**Sepsecs – O-phosphoseryl-tRNA(Sec) selenium transferase in Mus musculus**

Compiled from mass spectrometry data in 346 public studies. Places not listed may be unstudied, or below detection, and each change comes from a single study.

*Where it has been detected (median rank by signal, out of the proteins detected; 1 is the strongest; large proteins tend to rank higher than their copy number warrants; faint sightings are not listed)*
  primary neurons  #98 of 9200 (1 study)
  gonadal white adipocytes  #140 of 7600 (1 study)
  marginal zone B cells  #250 of 4900 (1 study)
  splenic marginal zone B cells  #250 of 4900 (1 study)
  adipose tissue  #310 of 6500 (1 study)
  calvaria  #420 of 4600 (1 study)
  pelvis  #490 of 6100 (1 study)
  spinal cord stem cell cultures  #690 of 7700 (1 study)
  femur  #630 of 6200 (1 study)
  muscle stem cells  #710 of 6900 (1 study)
  forearm bone  #750 of 6400 (1 study)
  subcutaneous adipose tissue  #780 of 6200 (2 studies, 460 to 1100)
  soleus muscle  #750 of 5000 (3 studies, 66 to 1600)
  Hoxb8 progenitor cells  #760 of 4800 (1 study)
  epididymal white adipose tissue  #950 of 5500 (4 studies, 130 to 3000)
  thymus  #1100 of 7900 (2 studies, 940 to 1300)
  heart  #920 of 4800 (13 studies, middle half 180 to 1700)
  visceral adipose tissue  #1100 of 6300 (2 studies, 920 to 1200)
  brown adipose tissue  #930 of 4600 (7 studies, 110 to 3200)
  calvarial osteoblasts  #960 of 4800 (1 study)
  glomerulus  #1000 of 5100 (2 studies, 570 to 1500)
  gastrocnemius muscle  #890 of 3800 (2 studies, 140 to 1600)
  spinal cord macrophages  #1300 of 8400 (1 study)
  heart left ventricle  #1100 of 5000 (3 studies, 810 to 2600)
  spermatocytes  #1400 of 7000 (1 study)
  kidney tubules  #1300 of 6100 (2 studies, 1200 to 1400)
  submandibular gland  #1000 of 3900 (1 study)
  MH22a cells  #1300 of 6300 (1 study)
  cardiomyocytes  #1300 of 5800 (2 studies, 260 to 2300)
  lens fiber cells  #840 of 2300 (1 study)
  testis  #1400 of 6600 (6 studies, 1000 to 1800)
  Paneth cells  #1200 of 4600 (1 study)
  reticulocytes  #780 of 1900 (1 study)
  Paneth cells (Mus musculus with Salmonella enterica)  #1200 of 4600 (1 study)
  spleen B cells  #1400 of 5900 (2 studies, 1000 to 1800)
  colon epithelial cells  #1600 of 6800 (3 studies, 490 to 2400)
  intestine  #1500 of 6000 (4 studies, 1000 to 3600)
  NSC-34 cells  #1600 of 6300 (1 study)
  jejunum  #1800 of 7600 (2 studies, 1400 to 2100)
  spinal cord neural stem cells  #1500 of 5400 (1 study)
  round spermatids  #1600 of 6100 (2 studies, 1200 to 2000)
  bEnd.3 cells  #1500 of 5600 (1 study)
  pancreas  #1800 of 7400 (2 studies, 1400 to 2200)
  ML-1 cells  #1800 of 7000 (1 study)
  BV-2 cells  #1800 of 7100 (2 studies, 1300 to 2300)
  kidney  #1700 of 5700 (21 studies, middle half 860 to 2200)
  Hoxb8-derived neutrophils  #1400 of 3900 (1 study)
  colon  #1600 of 4800 (7 studies, 810 to 4100)
  liver  #1700 of 5100 (77 studies, middle half 1200 to 2100)
  hippocampus  #1700 of 5300 (19 studies, middle half 1200 to 3100)
  colon epithelium (Mus musculus with Citrobacter rodentium)  #1900 of 6300 (1 study)
  cytotoxic T cells  #2000 of 6800 (3 studies)
  kidney glomerulus  #2300 of 8800 (1 study)
  spermatogonia  #2100 of 7300 (1 study)
  Th2 cells  #2100 of 7200 (1 study)
  stomach  #2200 of 7700 (2 studies, 570 to 3800)
  lens  #1400 of 3100 (2 studies, 1200 to 1600)
  pancreatic islets  #2000 of 5900 (5 studies, 820 to 4500)
  cortical astrocytes  #2100 of 6500 (1 study)
  N9 microglia  #2100 of 6300 (1 study)
  distal colon  #2000 of 6000 (1 study)
  lung  #2100 of 6300 (11 studies, middle half 1100 to 2600)
  striatum  #2200 of 6500 (5 studies, 350 to 3700)
  brain endothelial cells  #2300 of 7200 (1 study)
  forebrain  #2400 of 7600 (1 study)
  proximal colon  #2200 of 5900 (1 study)
  AML cells  #2100 of 5600 (1 study)
  cultured hippocampal neurons  #1900 of 4400 (1 study)
  cultured microglia  #2400 of 7000 (1 study)
  small intestine  #2200 of 6000 (2 studies, 2200 to 2300)
  ileum  #2300 of 6100 (1 study)
  brain  #2300 of 6100 (19 studies, middle half 920 to 3100)
  hepatocytes  #2500 of 6600 (3 studies, 1700 to 2700)
  embryonic stem cells  #2500 of 7000 (8 studies, middle half 1700 to 3100)
  E0771 cells  #2400 of 6000 (1 study)
  muscle  #1800 of 3500 (1 study)
  microglia  #2600 of 7000 (5 studies, 1600 to 3700)
  ovary  #2600 of 6900 (2 studies, 1900 to 3400)
  B16-F10 cells  #2800 of 7400 (1 study)
  synovial fluid cells  #1800 of 3100 (1 study)
  cerebral cortex  #2700 of 6700 (8 studies, middle half 1100 to 3100)
  diaphragm  #2600 of 6100 (1 study)
  neural retina  #2400 of 5300 (1 study)
  fibroblasts  #3000 of 7900 (1 study)
  NIH-3T3 cells  #2600 of 5800 (4 studies, 210 to 4000)
  subcutaneous white adipose tissue  #2600 of 6100 (3 studies, 170 to 3300)
  bone marrow-derived macrophages  #2700 of 6400 (4 studies, 890 to 3800)
  Ba/F3 cells  #2500 of 5300 (2 studies, 2400 to 2600)
  sublingual gland  #2200 of 3900 (1 study)
  T-cell blasts  #2300 of 4100 (1 study)
  thoracic aorta  #3100 of 7900 (1 study)
  neuroblastoma tumor  #3200 of 8200 (2 studies, 2800 to 3600)
  intestinal organoids  #2400 of 4600 (3 studies, 1500 to 4100)
  MutuDC cells  #2900 of 6400 (1 study)
  CD4+ T cells  #3100 of 7500 (2 studies, 1500 to 4700)
  spleen  #3100 of 7500 (9 studies, middle half 2300 to 4200)
  small intestine epithelium  #2500 of 4900 (1 study)
  MIN6 cells  #2700 of 5600 (2 studies, 1000 to 4400)
  hematopoietic progenitor cells  #3000 of 6600 (1 study)
  B cells  #3000 of 6800 (2 studies, 2900 to 3200)
  prefrontal cortex  #2900 of 6200 (3 studies, 570 to 3100)
  large intestine  #3200 of 7300 (1 study)
  astrocytes  #3100 of 6800 (2 studies, 2300 to 4000)
  activated B cells  #3400 of 7800 (2 studies, 1300 to 5400)
  blood progenitor cells  #3600 of 8300 (1 study)
  somites  #3400 of 7500 (1 study)
  podocytes  #3400 of 7400 (1 study)
  thalamus  #3700 of 8800 (1 study)
  cerebellum  #3200 of 6600 (3 studies, 990 to 3900)
  retina  #3500 of 7500 (2 studies, 3300 to 3800)
  bone marrow neutrophils  #2700 of 4200 (1 study)
  gonadal adipose tissue  #3300 of 6400 (1 study)
  glomeruli  #4100 of 9700 (1 study)
  T cells  #3700 of 7400 (1 study)
  cortical neurons  #3300 of 5900 (2 studies, 1500 to 5000)
  right atrium  #3200 of 5500 (1 study)
  left atrium  #3200 of 5500 (1 study)
  CD8+ T cells  #3600 of 6900 (6 studies, 740 to 4300)
  intestinal epithelial cells  #3700 of 7300 (1 study)
  right ventricle  #3100 of 5100 (1 study)
  cecum  #2900 of 4200 (1 study)
  immortalized macrophages  #3100 of 4900 (1 study)
  anterior presomitic mesoderm  #3900 of 7500 (1 study)
  colon (Mus musculus with Citrobacter rodentium)  #3100 of 4700 (1 study)
  lung fibroblasts  #3800 of 7100 (1 study)
  Hepa 1-6 cells  #4000 of 7800 (1 study)
  IMG microglial cells  #4000 of 7700 (2 studies, 3700 to 4300)
  CGR8 cells  #3500 of 6000 (1 study)
  pancreatic cancer cells  #3900 of 7100 (1 study)
  embryonic fibroblasts  #3900 of 7300 (6 studies, 1100 to 5600)
  posterior presomitic mesoderm  #4000 of 7400 (1 study)
  midbrain  #3300 of 5100 (1 study)
  skin fibroblasts  #3400 of 5400 (1 study)
  C2C12 cells  #4000 of 7200 (1 study)
  dorsal root ganglion  #4200 of 7900 (3 studies, 1900 to 5300)
  liver sinusoidal endothelial cells  #3900 of 6500 (1 study)
  pancreatic epithelial cells  #3500 of 5400 (1 study)
  preosteoclasts  #3900 of 5600 (1 study)
  primary myoblasts  #4100 of 6000 (1 study)
  peritoneal macrophages  #4400 of 6800 (1 study)
  sciatic nerve  #4300 of 6700 (4 studies, 1100 to 4800)
  embryo head  #4600 of 7400 (1 study)
  tenocytes  #4200 of 6200 (1 study)
  lymph node T cells  #4500 of 7000 (1 study)
  immortalized bone marrow-derived macrophages  #4400 of 6300 (1 study)
  paw skin  #4700 of 6900 (2 studies, 4300 to 5200)

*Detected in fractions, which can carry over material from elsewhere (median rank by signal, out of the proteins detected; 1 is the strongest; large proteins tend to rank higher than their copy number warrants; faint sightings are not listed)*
  cerebral cortex, synaptosomes  #270 of 8100 (1 study)
  striatum, synaptosomes  #340 of 7800 (1 study)
  gonadal white adipocytes, culture medium  #320 of 6900 (1 study)
  hepatic stellate cells, membranes  #260 of 3900 (1 study)
  small intestinal epithelial cells, membranes  #330 of 6400 (1 study)
  hippocampus, cytosol  #460 of 7800 (1 study)
  brown adipose tissue, mitochondria  #370 of 4300 (1 study)
  cerebral cortex, cytosol  #580 of 8200 (1 study)
  cortical neurons, membranes  #440 of 2100 (1 study)
  hepatic stellate cells, cytosol  #620 of 3100 (1 study)
  mesothelial cells, membranes  #920 of 6000 (1 study)
  liver, post-nuclear supernatant  #770 of 3800 (1 study)
  mesothelial cells, cytosol  #910 of 4200 (1 study)
  small intestinal epithelial cells, cytosol  #1100 of 4900 (1 study)
  bone marrow, membranes  #1500 of 8900 (1 study)
  liver, cytoplasm  #1500 of 6600 (1 study)
  liver, nuclear extract  #1500 of 6500 (1 study)

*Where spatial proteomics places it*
  cytoplasm  liver

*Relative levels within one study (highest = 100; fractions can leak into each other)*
  small intestine 100, liver 90, kidney 86, large intestine 65, down to brain 29
  dorsal spinal cord 100, sciatic nerve 15, paw skin 13, dorsal root ganglion 10
  fractions of 4T1 cells: motile vesicles 100, 2800 g pellet 8, large extracellular vesicles 7, blebbisomes 5, down to small extracellular vesicles 2

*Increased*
  primary B cells from mouse lymph nodes, activated in culture | LPS + IL-4 stimulation vs naive | 2.2-fold (n=3)
  primary B cells from mouse lymph nodes | activated vs naive | 9.6-fold (n=3)
  CD19+ B cells sorted from lymph nodes of adult C57BL/6 mice | LPS and IL-4 (24 h) vs naive | 3.6-fold (n=3)
  B cells purified from lymph nodes of adult C57BL/6 mice | anti-CD40 (40 h) vs naive | 2.7-fold (n=3)
  B cells purified from lymph nodes of adult C57BL/6 mice | anti-CD40 + IL-4 (40 h) vs naive | 2.7-fold (n=3)
  B cells purified from lymph nodes of adult C57BL/6 mice | anti-IgM + anti-CD40 (40 h) vs naive | 2.7-fold (n=3)
  B cells purified from lymph nodes of adult C57BL/6 mice | anti-IgM + anti-CD40 + IL-4 (40 h) vs naive | 2.6-fold (n=3)
  B cells purified from lymph nodes of adult C57BL/6 mice | anti-IgM + IL-4 (40 h) vs naive | 3-fold (n=3)
  brain of C57BL/6J mice | 4 weeks vs 1 week of age | 1.5-fold (n=9)
  CD8+ T cells from wild-type mice | CD3/CD28 stimulation for 48 h vs not stimulated, Foxk1 knockout | 2.1-fold (n=4)
  mini-gut organoids grown from mouse Lgr5+ intestinal stem cells in Matrigel | differentiated enterocyte-like state (Wnt inhibition with IWP-2) vs crypt-like state (Wnt stimulation with CHIR99021) | 2.1-fold (n=3)
  mini-gut organoids grown in Matrigel from mouse Lgr5+ intestinal stem cells | differentiated (Wnt inhibition, IWP-2) vs crypt-like (Wnt stimulation, CHIR99021) | 2.1-fold (n=3)
  kidney of C57BL/6J mice | 4 weeks vs 1 week of age | 2.3-fold (n=10)
  mouse NIH/3T3 fibroblasts | cycloheximide vs control | 2-fold (n=4)
  oocytes isolated from mouse ovaries | postnatal day 15 vs day 10 | 2-fold (n=6)
  subcutaneous white adipose tissue of male C57BL/6J mice | cold (5 °C) vs thermoneutral (30 °C), 3 weeks | 1.8-fold (n=5)

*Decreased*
  primary CD4+ T cells from mice transduced with a Foxk1 vector vs primary CD4+ T cells from mice transduced with an empty vector | FOXK1 overexpression vs empty vector, non-stimulated | 1.9-fold (n=4)
  primary CD4+ T cells from mice transduced with an empty vector | CD3/CD28 activation for 48 h vs non-stimulated, empty vector | 2.7-fold (n=4)
  decellularized extracellular matrix of colon from mice | DSS colitis day 80 vs healthy | 3.1-fold (n=5)
  EpCAM+ colonic epithelial cells sorted from distal colon of C57BL/6 mice | wild-type C. rodentium-attached cells (6 dpi) vs uninfected | 1.6-fold (n=3)
  EpCAM+ colonic epithelial cells sorted from distal colon of C57BL/6 mice | CRM12 C. rodentium-attached cells (6 dpi) vs uninfected | 1.7-fold (n=3)
  in vitro activated cytotoxic T lymphocytes from mouse, maintained in IL-2 | Usp30 knockout vs wild type, IL-2 maintained | 3.2-fold (n=4)
  in vitro activated cytotoxic T lymphocytes from mouse, maintained in IL-2 | Usp30 knockout vs wild type, both restimulated with anti-CD3 for 4.5 h | 3-fold (n=4)
  in vitro activated cytotoxic T lymphocytes from mouse, maintained in IL-2 | Usp30 knockout vs wild type, both restimulated with anti-CD3 for 4.5 h plus cycloheximide | 3.4-fold (n=4)
  heart tissue of mice | heterozygous Chchd10 mutant knock-in vs wild type | 1.5-fold (n=4)
  immortalized mouse macrophages (wild type) | LPS (24 h) vs untreated | 1.7-fold (n=3)
  kidney of adult mice | unilateral ureteral obstruction vs sham operation | 2.5-fold (n=5)
  liver of mice | advanced NASH (fibrotic) vs normal | 1.5-fold (n=8)
  liver of mice | liver-specific Lonp1 knockout vs wild type | 1.7-fold (n=3)
  primary hepatocytes isolated from liver of adult male C57BL/6NTac mice and 2D-cultured vs liver of adult male C57BL/6NTac mice | 24 h 2D culture of primary hepatocytes vs whole liver | 1.7-fold (n=8)
  right ventricle of mice | Pkp2 conditional knockout vs control | 1.4-fold (n=5)

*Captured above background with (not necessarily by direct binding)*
  immunoprecipitates from brain hemispheres of newborn (P0) mice | anti-MYT1L pull-down vs IgG control, in heterozygous Myt1l mutant mice | quantified only in HET MYT1L IP (n=3)
  antibody-guided proximity-labeling pull-downs from mouse RAW264.7 macrophage cells | SSBP1 antibody vs PABPC1 antibody | 3.9-fold (n=3)
  anti-FLAG pull-downs from culture supernatant of mouse SIM-A9 microglial cells with doxycycline-induced HMGB1 expression | p3xFlag-HMGB1 pull-down vs non-tagged HMGB1 control, both LPS-treated | 3.8-fold (n=3)

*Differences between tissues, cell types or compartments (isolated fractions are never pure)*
  extracellular vesicles from mouse 4T1 breast cancer cells | MoVes vs small EVs | 30-fold higher (n=3)
  extracellular vesicles from mouse 4T1 breast cancer cells | MoVes vs large EVs | 7.7-fold higher (n=3)
  Mus musculus | dorsal spinal cord vs dorsal root ganglia | 10-fold higher (n=6)
  Mus musculus | villi vs crypts, both pair-fed | 1.9-fold higher (n=7)
  Mus musculus nuclear extract | kidney vs liver, ZT4 | 2.1-fold lower (n=3)
  Mus musculus nuclear extract | kidney vs liver, ZT7 | 2.7-fold lower (n=3)
  Mus musculus | liver vs brain | 1.6-fold lower (n=2)
  Mus musculus nuclear extract | lung vs liver, ZT7 | 3.9-fold lower (n=3)
  Mus musculus nuclear extract | lung vs liver, ZT10 | 6.6-fold lower (n=3)
  Mus musculus | outer nuclear layer vs photoreceptor segments, in control mice | 8-fold lower (n=6)

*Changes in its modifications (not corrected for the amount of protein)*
  S14 phosphorylation (Q6P6M7): liver of mice | long-acting glucagon analogue vs vehicle, chow diet | 4.8-fold higher (n=4)
  S14 phosphorylation (Q6P6M7): liver of mice | long-acting glucagon analogue vs vehicle, wild type on high-fat diet | 3.7-fold higher (n=4)